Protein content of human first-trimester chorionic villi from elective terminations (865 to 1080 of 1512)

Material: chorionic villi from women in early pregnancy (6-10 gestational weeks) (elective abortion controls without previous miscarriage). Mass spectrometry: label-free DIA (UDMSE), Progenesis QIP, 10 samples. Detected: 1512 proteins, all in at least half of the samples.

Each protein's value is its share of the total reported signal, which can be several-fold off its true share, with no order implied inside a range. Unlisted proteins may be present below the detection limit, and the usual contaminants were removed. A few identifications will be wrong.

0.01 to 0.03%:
{"gene": "ACTR3B/ACTR3C", "protein": "Actin-related protein 3B"}
{"gene": "ADAP1", "protein": "Arf-GAP with dual PH domain-containing protein 1"}
{"gene": "ADGRF2P", "protein": "Putative adhesion G protein-coupled receptor F2P"}
{"gene": "AIFM1", "protein": "Apoptosis-inducing factor 1, mitochondrial"}
{"gene": "ANGPT2", "protein": "Angiopoietin-2"}
{"gene": "AP2A2", "protein": "AP-2 complex subunit alpha-2"}
{"gene": "APOE", "protein": "Apolipoprotein E"}
{"gene": "ARHGAP40", "protein": "Rho GTPase-activating protein 40"}
{"gene": "ARL8A/ARL8B", "protein": "ADP-ribosylation factor-like protein 8A"}
{"gene": "ASB10", "protein": "Ankyrin repeat and SOCS box protein 10"}
{"gene": "BLVRB", "protein": "Flavin reductase (NADPH)"}
{"gene": "BPGM", "protein": "Bisphosphoglycerate mutase"}
{"gene": "BZW1", "protein": "eIF5-mimic protein 2"}
{"gene": "C4B", "protein": "Complement C4-B"}
{"gene": "CA1", "protein": "Carbonic anhydrase 1"}
{"gene": "CALM1/CALM2/CALM3", "protein": "Calmodulin-1"}
{"gene": "CAPG", "protein": "Macrophage-capping protein"}
{"gene": "CBR1", "protein": "Carbonyl reductase [NADPH] 1"}
{"gene": "CCDC47", "protein": "PAT complex subunit CCDC47"}
{"gene": "CCDC57", "protein": "Coiled-coil domain-containing protein 57"}
{"gene": "CCDC73", "protein": "Coiled-coil domain-containing protein 73"}
{"gene": "CDAN1", "protein": "Codanin-1"}
{"gene": "CEMIP2", "protein": "Cell surface hyaluronidase CEMIP2"}
{"gene": "CENPK", "protein": "Centromere protein K"}
{"gene": "CHKB", "protein": "Choline/ethanolamine kinase"}
{"gene": "CIRBP", "protein": "Cold-inducible RNA-binding protein"}
{"gene": "CLTB", "protein": "Clathrin light chain B"}
{"gene": "COPE", "protein": "Coatomer subunit epsilon"}
{"gene": "COX5A", "protein": "Cytochrome c oxidase subunit 5A, mitochondrial"}
{"gene": "CPNE2", "protein": "Copine-2"}
{"gene": "CRABP1", "protein": "Cellular retinoic acid-binding protein 1"}
{"gene": "CSH1/CSH2", "protein": "Chorionic somatomammotropin hormone 1"}
{"gene": "CSRP2", "protein": "Cysteine and glycine-rich protein 2"}
{"gene": "CTNND2", "protein": "Catenin delta-2"}
{"gene": "CTSB", "protein": "Cathepsin B"}
{"gene": "CTSG", "protein": "Cathepsin G"}
{"gene": "CYB5B", "protein": "Cytochrome b5 type B"}
{"gene": "DDX6", "protein": "Probable ATP-dependent RNA helicase DDX6"}
{"gene": "DHX15", "protein": "ATP-dependent RNA helicase DHX15"}
{"gene": "DNAAF11", "protein": "Dynein axonemal assembly factor 11"}
{"gene": "DNAJA1", "protein": "DnaJ homolog subfamily A member 1"}
{"gene": "DNAJC8", "protein": "DnaJ homolog subfamily C member 8"}
{"gene": "DNALI1", "protein": "Axonemal dynein light intermediate polypeptide 1"}
{"gene": "DNM2", "protein": "Dynamin-2"}
{"gene": "DNMT1", "protein": "DNA (cytosine-5)-methyltransferase 1"}
{"gene": "EBI3", "protein": "Interleukin-27 subunit beta"}
{"gene": "EGFR", "protein": "Epidermal growth factor receptor"}
{"gene": "EIF3G", "protein": "Eukaryotic translation initiation factor 3 subunit G"}
{"gene": "EIF4A3", "protein": "Eukaryotic initiation factor 4A-III"}
{"gene": "EIF6", "protein": "Eukaryotic translation initiation factor 6"}
{"gene": "ELAVL1", "protein": "ELAV-like protein 1"}
{"gene": "EMC2", "protein": "ER membrane protein complex subunit 2"}
{"gene": "ENO3", "protein": "Beta-enolase"}
{"gene": "ENPP1", "protein": "Ectonucleotide pyrophosphatase/phosphodiesterase family member 1"}
{"gene": "ERC2", "protein": "ERC protein 2"}
{"gene": "ETFDH", "protein": "Electron transfer flavoprotein-ubiquinone oxidoreductase, mitochondrial"}
{"gene": "F2", "protein": "Prothrombin"}
{"gene": "FKBP11", "protein": "Peptidyl-prolyl cis-trans isomerase FKBP11"}
{"gene": "FLOT1", "protein": "Flotillin-1"}
{"gene": "FUBP1", "protein": "Far upstream element-binding protein 1"}
{"gene": "GALK1", "protein": "Galactokinase"}
{"gene": "GBA1", "protein": "Lysosomal acid glucosylceramidase"}
{"gene": "GCC2", "protein": "GRIP and coiled-coil domain-containing protein 2"}
{"gene": "GH2", "protein": "Growth hormone variant"}
{"gene": "GLUD1", "protein": "Glutamate dehydrogenase 1, mitochondrial"}
{"gene": "GPD2", "protein": "Glycerol-3-phosphate dehydrogenase, mitochondrial"}
{"gene": "GSTM5", "protein": "Glutathione S-transferase Mu 5"}
{"gene": "H2AZ1/H2AZ2", "protein": "Histone H2A.Z"}
{"gene": "H3Y2", "protein": "Histone H3.X"}
{"gene": "HAPLN3", "protein": "Hyaluronan and proteoglycan link protein 3"}
{"gene": "HAPLN4", "protein": "Hyaluronan and proteoglycan link protein 4"}
{"gene": "HBD", "protein": "Hemoglobin subunit delta"}
{"gene": "HDGF", "protein": "Hepatoma-derived growth factor"}
{"gene": "HEATR5B", "protein": "HEAT repeat-containing protein 5B"}
{"gene": "HM13", "protein": "Signal peptide peptidase"}
{"gene": "HROB", "protein": "Homologous recombination OB-fold protein"}
{"gene": "HSD17B10", "protein": "3-hydroxyacyl-CoA dehydrogenase type-2"}
{"gene": "IGLL5/IGLC1", "protein": "Immunoglobulin lambda-like polypeptide 5"}
{"gene": "IMPDH2", "protein": "Inosine-5'-monophosphate dehydrogenase 2"}
{"gene": "KIF4A/KIF4B", "protein": "Chromosome-associated kinesin KIF4A"}
{"gene": "KIF7", "protein": "Kinesin-like protein KIF7"}
{"gene": "KPNA6/KPNA1", "protein": "Importin subunit alpha-7"}
{"gene": "LGMN", "protein": "Legumain"}
{"gene": "LONRF1", "protein": "LON peptidase N-terminal domain and RING finger protein 1"}
{"gene": "LRRC36", "protein": "Leucine-rich repeat-containing protein 36"}
{"gene": "LRSAM1", "protein": "E3 ubiquitin-protein ligase LRSAM1"}
{"gene": "LYN", "protein": "Tyrosine-protein kinase Lyn"}
{"gene": "LYZ", "protein": "Lysozyme C"}
{"gene": "MACROH2A1", "protein": "Core histone macro-H2A.1"}
{"gene": "MACROH2A2", "protein": "Core histone macro-H2A.2"}
{"gene": "MCF2L", "protein": "Guanine nucleotide exchange factor DBS"}
{"gene": "MEST", "protein": "Mesoderm-specific transcript homolog protein"}
{"gene": "MPP1", "protein": "55 kDa erythrocyte membrane protein"}
{"gene": "MRPL1", "protein": "Large ribosomal subunit protein uL1m"}
{"gene": "MTERF2", "protein": "Transcription termination factor 2, mitochondrial"}
{"gene": "MTUS1", "protein": "Microtubule-associated tumor suppressor 1"}
{"gene": "MYO1C", "protein": "Unconventional myosin-Ic"}
{"gene": "NAP1L1", "protein": "Nucleosome assembly protein 1-like 1"}
{"gene": "NAP1L4", "protein": "Nucleosome assembly protein 1-like 4"}
{"gene": "NCEH1", "protein": "Neutral cholesterol ester hydrolase 1"}
{"gene": "NDUFA13", "protein": "NADH dehydrogenase [ubiquinone] 1 alpha subcomplex subunit 13"}
{"gene": "NDUFB10", "protein": "NADH dehydrogenase [ubiquinone] 1 beta subcomplex subunit 10"}
{"gene": "NDUFS4", "protein": "NADH dehydrogenase [ubiquinone] iron-sulfur protein 4, mitochondrial"}
{"gene": "NDUFS5", "protein": "NADH dehydrogenase [ubiquinone] iron-sulfur protein 5"}
{"gene": "NDUFS6", "protein": "NADH dehydrogenase [ubiquinone] iron-sulfur protein 6, mitochondrial"}
{"gene": "NDUFV2", "protein": "NADH dehydrogenase [ubiquinone] flavoprotein 2, mitochondrial"}
{"gene": "NFE2L2", "protein": "Nuclear factor erythroid 2-related factor 2"}
{"gene": "NOS3", "protein": "Nitric oxide synthase 3"}
{"gene": "PABPN1", "protein": "Polyadenylate-binding protein 2"}
{"gene": "PCDHB10", "protein": "Protocadherin beta-10"}
{"gene": "PCLAF", "protein": "PCNA-associated factor"}
{"gene": "PCOLCE", "protein": "Procollagen C-endopeptidase enhancer 1"}
{"gene": "PDHA1", "protein": "Pyruvate dehydrogenase E1 component subunit alpha, somatic form, mitochondrial"}
{"gene": "PDHB", "protein": "Pyruvate dehydrogenase E1 component subunit beta, mitochondrial"}
{"gene": "PDLIM1", "protein": "PDZ and LIM domain protein 1"}
{"gene": "PDLIM2", "protein": "PDZ and LIM domain protein 2"}
{"gene": "PDXK", "protein": "Pyridoxal kinase"}
{"gene": "PLIN3", "protein": "Perilipin-3"}
{"gene": "PNP", "protein": "Purine nucleoside phosphorylase"}
{"gene": "POTEF", "protein": "POTE ankyrin domain family member F"}
{"gene": "PPFIA3", "protein": "Liprin-alpha-3"}
{"gene": "PPP2R1A", "protein": "Serine/threonine-protein phosphatase 2A 65 kDa regulatory subunit A alpha isoform"}
{"gene": "PRG2", "protein": "Bone marrow proteoglycan"}
{"gene": "PSAP", "protein": "Prosaposin"}
{"gene": "PSG1", "protein": "Pregnancy-specific beta-1-glycoprotein 1"}
{"gene": "PSMA4", "protein": "Proteasome subunit alpha type-4"}
{"gene": "PSMA7", "protein": "Proteasome subunit alpha type-7"}
{"gene": "PSMA8", "protein": "Proteasome subunit alpha-type 8"}
{"gene": "PSMC2", "protein": "26S proteasome regulatory subunit 7"}
{"gene": "PTGES2", "protein": "Prostaglandin E synthase 2"}
{"gene": "PTMS", "protein": "Parathymosin"}
{"gene": "PURB", "protein": "Transcriptional regulator protein Pur-beta"}
{"gene": "RAB30", "protein": "Ras-related protein Rab-30"}
{"gene": "RAB43", "protein": "Ras-related protein Rab-43"}
{"gene": "RAB5C", "protein": "Ras-related protein Rab-5C"}
{"gene": "RAB6B", "protein": "Ras-related protein Rab-6B"}
{"gene": "RALYL", "protein": "RNA-binding Raly-like protein"}
{"gene": "RANBP1", "protein": "Ran-specific GTPase-activating protein"}
{"gene": "RAP1B/RAP1BL", "protein": "Ras-related protein Rap-1b"}
{"gene": "RBM15", "protein": "RNA-binding protein 15"}
{"gene": "RCN3", "protein": "Reticulocalbin-3"}
{"gene": "RDH13", "protein": "Retinol dehydrogenase 13"}
{"gene": "REEP5", "protein": "Receptor expression-enhancing protein 5"}
{"gene": "RHOB", "protein": "Rho-related GTP-binding protein RhoB"}
{"gene": "RPL27", "protein": "Large ribosomal subunit protein eL27"}
{"gene": "RPL29", "protein": "Large ribosomal subunit protein eL29"}
{"gene": "RPL34", "protein": "Large ribosomal subunit protein eL34"}
{"gene": "RPS14", "protein": "Small ribosomal subunit protein uS11"}
{"gene": "RSU1", "protein": "Ras suppressor protein 1"}
{"gene": "RUVBL1", "protein": "RuvB-like 1"}
{"gene": "RUVBL2", "protein": "RuvB-like 2"}
{"gene": "RXRB", "protein": "Retinoic acid receptor RXR-beta"}
{"gene": "SCARB2", "protein": "Lysosome membrane protein 2"}
{"gene": "SDF2L1", "protein": "Stromal cell-derived factor 2-like protein 1"}
{"gene": "SEC11A", "protein": "Signal peptidase complex catalytic subunit SEC11A"}
{"gene": "SEC61A1", "protein": "Protein transport protein Sec61 subunit alpha isoform 1"}
{"gene": "SEPTIN6", "protein": "Septin-6"}
{"gene": "SERPINF2", "protein": "Alpha-2-antiplasmin"}
{"gene": "SETSIP", "protein": "Protein SETSIP"}
{"gene": "SFN", "protein": "14-3-3 protein sigma"}
{"gene": "SH2B1", "protein": "SH2B adapter protein 1"}
{"gene": "SH3GLB1", "protein": "Endophilin-B1"}
{"gene": "SHMT2", "protein": "Serine hydroxymethyltransferase, mitochondrial"}
{"gene": "SLC25A31", "protein": "ADP/ATP translocase 4"}
{"gene": "SLC25A4", "protein": "ADP/ATP translocase 1"}
{"gene": "SLC25A6", "protein": "ADP/ATP translocase 3"}
{"gene": "SNRPD2", "protein": "Small nuclear ribonucleoprotein Sm D2"}
{"gene": "SRP14", "protein": "Signal recognition particle 14 kDa protein"}
{"gene": "SRSF9", "protein": "Serine/arginine-rich splicing factor 9"}
{"gene": "ST3GAL4", "protein": "CMP-N-acetylneuraminate-beta-galactosamide-alpha-2,3-sialyltransferase 4"}
{"gene": "STX7", "protein": "Syntaxin-7"}
{"gene": "SUMO3/SUMO2/SUMO4", "protein": "Small ubiquitin-related modifier 3"}
{"gene": "SYPL1", "protein": "Synaptophysin-like protein 1"}
{"gene": "TMED10", "protein": "Transmembrane emp24 domain-containing protein 10"}
{"gene": "TMED7", "protein": "Transmembrane emp24 domain-containing protein 7"}
{"gene": "TMEM33", "protein": "Transmembrane protein 33"}
{"gene": "TMEM62", "protein": "Transmembrane protein 62"}
{"gene": "TMOD3", "protein": "Tropomodulin-3"}
{"gene": "TMT1A", "protein": "Thiol S-methyltransferase TMT1A"}
{"gene": "TNPO1", "protein": "Transportin-1"}
{"gene": "TRIM7", "protein": "E3 ubiquitin-protein ligase TRIM7"}
{"gene": "TRPM6", "protein": "Transient receptor potential cation channel subfamily M member 6"}
{"gene": "TRPV5", "protein": "Transient receptor potential cation channel subfamily V member 5"}
{"gene": "TSSK1B", "protein": "Testis-specific serine/threonine-protein kinase 1"}
{"gene": "TUBB3", "protein": "Tubulin beta-3 chain"}
{"gene": "TUBB4B", "protein": "Tubulin beta-4B chain"}
{"gene": "TULP4", "protein": "Tubby-related protein 4"}
{"gene": "TXN", "protein": "Thioredoxin"}
{"gene": "UQCRFS1", "protein": "Cytochrome b-c1 complex subunit Rieske, mitochondrial"}
{"gene": "USP29", "protein": "Ubiquitin carboxyl-terminal hydrolase 29"}
{"gene": "VAMP1", "protein": "Vesicle-associated membrane protein 1"}
{"gene": "VDAC3", "protein": "Non-selective voltage-gated ion channel VDAC3"}
{"gene": "WASHC5", "protein": "WASH complex subunit 5"}
{"gene": "WDR1", "protein": "WD repeat-containing protein 1"}
{"gene": "WWC1", "protein": "Protein KIBRA"}
{"gene": "XKR5", "protein": "XK-related protein 5"}
{"gene": "YBX3", "protein": "Y-box-binding protein 3"}
{"gene": "YWHAH", "protein": "14-3-3 protein eta"}
{"gene": "YWHAQ", "protein": "14-3-3 protein theta"}
{"gene": "ZNF518A", "protein": "Zinc finger protein 518A"}

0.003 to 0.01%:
{"symbol": "CA2", "description": "Carbonic anhydrase 2"}
{"symbol": "CABP5", "description": "Calcium-binding protein 5"}
{"symbol": "CLIC4", "description": "Chloride intracellular channel protein 4"}
{"symbol": "FTL", "description": "Ferritin light chain"}
{"symbol": "FUS", "description": "RNA-binding protein FUS"}
{"symbol": "GFPT1", "description": "Glutamine--fructose-6-phosphate aminotransferase [isomerizing] 1"}
{"symbol": "HSDL2", "description": "Hydroxysteroid dehydrogenase-like protein 2"}
{"symbol": "NUP62", "description": "Nuclear pore glycoprotein p62"}
{"symbol": "PFKL", "description": "ATP-dependent 6-phosphofructokinase, liver type"}
{"symbol": "PSG6", "description": "Pregnancy-specific beta-1-glycoprotein 6"}
{"symbol": "RAB39B", "description": "Ras-related protein Rab-39B"}
{"symbol": "RAB5A", "description": "Ras-related protein Rab-5A"}
{"symbol": "SIX3", "description": "Homeobox protein SIX3"}
{"symbol": "SMPD4", "description": "Sphingomyelin phosphodiesterase 4"}
{"symbol": "TRA2B", "description": "Transformer-2 protein homolog beta"}
{"symbol": "TUBA3E", "description": "Tubulin alpha-3E chain"}